Hydroxychloroquine

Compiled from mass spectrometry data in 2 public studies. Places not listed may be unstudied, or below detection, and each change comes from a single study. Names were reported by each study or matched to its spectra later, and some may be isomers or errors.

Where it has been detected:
- blood plasma (Homo sapiens) [1 study]
- feces (Homo sapiens) [1 study]
- sewage sludge (microbial community) [1 study]